== Synaptogyrin (SYNGR2), Gallus gallus [Q5ZM48] ==

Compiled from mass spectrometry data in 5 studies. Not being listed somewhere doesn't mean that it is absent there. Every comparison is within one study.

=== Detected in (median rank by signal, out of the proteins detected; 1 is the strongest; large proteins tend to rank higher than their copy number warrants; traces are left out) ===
- DT40 cells	rank 1900 of 6100 (1 study)
- chondrogenic micromass culture	rank 2900 of 5900 (1 study)
- brain	rank 3200 of 6300 (1 study)
- liver	rank 3100 of 5300 (1 study)

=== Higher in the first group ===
- day 15 vs day 1 of chondrogenic culture [chondrogenic micromass cultures from chicken embryonic limb bud chondroprogenitor cells]: 2.8x (n=3)
- day 6 vs day 1 of chondrogenic culture [chondrogenic micromass cultures from chicken embryonic limb bud chondroprogenitor cells]: 1.9x (n=3)

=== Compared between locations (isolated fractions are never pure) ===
- migrasomes (trypsin) vs cell body [Gallus gallus embryo cells]: 1.4x lower (n=2)